# CHS5 (Chitin biosynthesis protein CHS5), Saccharomyces cerevisiae

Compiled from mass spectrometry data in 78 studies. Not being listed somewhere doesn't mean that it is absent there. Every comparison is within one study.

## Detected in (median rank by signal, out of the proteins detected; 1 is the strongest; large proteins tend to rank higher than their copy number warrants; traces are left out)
• meiotic cells | rank 920 of 2600 (1 study)
• colonies | rank 920 of 2500 (1 study)
• cultured cells | rank 1000 of 3200 (70 studies, middle half 880 to 1300)

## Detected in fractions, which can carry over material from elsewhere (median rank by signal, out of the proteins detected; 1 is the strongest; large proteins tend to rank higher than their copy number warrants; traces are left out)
• cultured cells, 78,000 g pellet | rank 470 of 2800 (1 study)
• cultured cells, insoluble fraction | rank 660 of 3300 (1 study)
• cultured cells, crude membranes | rank 830 of 3500 (1 study)
• cultured cells, 24,000 g pellet | rank 960 of 3400 (1 study)

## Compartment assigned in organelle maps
• golgi apparatus | yeast cells
• Golgi apparatus | yeast cells

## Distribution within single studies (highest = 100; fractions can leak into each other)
• fractions of cultured cells: crude membranes 100, whole 63, carbonate-washed membranes 32, ER membranes, Rtn1 immunoisolation 15
• fractions of cultured cells: 78,000 g pellet 100, 24,000 g pellet 50, cytosol 41, 12,000 g pellet 37, down to 6,000 g pellet 26

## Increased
• nitrogen limitation (C/N 50) vs carbon limitation — Saccharomyces cerevisiae chemostat cultures at dilution rate 0.2 per hour — 1.4x (n=2)
• ups1Δ vs wild type — Saccharomyces cerevisiae cells grown in synthetic complete glucose medium — 1.5x (n=4)
• 37 °C vs 23 °C in wild type — mitochondria isolated from Saccharomyces cerevisiae YPH499 cells — 1.5x (n=4)

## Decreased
• 37 °C for 60 min vs 25 °C, Hsf1-depleted Msn2/4-deleted cells — Saccharomyces cerevisiae cells — 1.7x (n=3)
• Hsf1 depletion with Msn2/Msn4 deletion vs wild type, at 37 °C for 60 min — Saccharomyces cerevisiae cells — 1.7x (n=3)

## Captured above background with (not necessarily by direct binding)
• Aim11-HA pull-down vs empty vector — anti-HA immunoprecipitates from isolated mitochondria of Saccharomyces cerevisiae — quantified only in Aim11-HA (n=2)

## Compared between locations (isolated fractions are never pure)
• Elo3-isolated ER membranes vs whole cell lysate — Saccharomyces cerevisiae cells expressing Elo3 bait grown in SCD complete medium — 1.7x lower (n=3)
• Rtn1-isolated ER membranes vs whole cell lysate — Saccharomyces cerevisiae cells expressing Rtn1 bait grown in SCD complete medium — 1.5x lower (n=3)

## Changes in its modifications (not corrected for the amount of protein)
• S312 phosphorylation (Q12114): rim15 deletion vs wild type, both treated with rapamycin for 1 h — Saccharomyces cerevisiae cells grown in synthetic dextrose complete medium — 2.2x higher (n=3)
• S312 phosphorylation (Q12114): nitrogen starvation vs exponential growth, wild type — Saccharomyces cerevisiae wild-type cells grown in synthetic dextrose complete medium — 1.6x higher (n=6)
• S338 phosphorylation (Q12114): rim15 deletion vs wild type, both treated with rapamycin for 1 h — Saccharomyces cerevisiae cells grown in synthetic dextrose complete medium — 2.8x higher (n=3)
• S338 phosphorylation (Q12114): starvation vs exponential growth — Saccharomyces cerevisiae BY4741 cells — 2.1x higher (n=2)
• S365 phosphorylation (Q12114): 8 days of starvation vs exponential growth, both untreated — Saccharomyces cerevisiae cells grown in SD medium — 8.2x lower (n=3)
• S365 phosphorylation (Q12114): heat shock vs exponential growth, both untreated — Saccharomyces cerevisiae cells grown in SD medium — 2x lower (n=3)
• S383 and/or S384 phosphorylation (Q12114): starvation vs exponential growth — Saccharomyces cerevisiae BY4741 cells — 10x higher (n=2)
• S573 phosphorylation (Q12114): rapamycin for 1 h vs untreated, in npr1 deletion cells — Saccharomyces cerevisiae cells grown in synthetic dextrose complete medium — 1.5x higher (n=3)
• S573 phosphorylation (Q12114): PKA inhibitor vs untreated, in exponential growth — Saccharomyces cerevisiae cells grown in SD medium — 2.6x higher (n=3)
• S573 phosphorylation (Q12114): starvation vs exponential growth — Saccharomyces cerevisiae BY4741 cells — 1.9x higher (n=2)
• S579 phosphorylation (Q12114): 8 days of starvation vs exponential growth, both untreated — Saccharomyces cerevisiae cells grown in SD medium — 8.4x higher (n=3)
• S579 phosphorylation (Q12114): starvation vs exponential growth — Saccharomyces cerevisiae BY4741 cells — 7.5x higher (n=2)
• S590 phosphorylation (Q12114): starvation vs exponential growth — Saccharomyces cerevisiae BY4741 cells — 2.4x higher (n=2)
• T334 phosphorylation (Q12114): rim15 deletion vs wild type, both treated with rapamycin for 1 h — Saccharomyces cerevisiae cells grown in synthetic dextrose complete medium — 3.1x higher (n=3)
• T334 phosphorylation (Q12114): starvation vs exponential growth — Saccharomyces cerevisiae BY4741 cells — 2.3x higher (n=2)
• T373 phosphorylation (Q12114): rapamycin for 1 h vs untreated, in npr1 deletion cells — Saccharomyces cerevisiae cells grown in synthetic dextrose complete medium — 2x higher (n=3)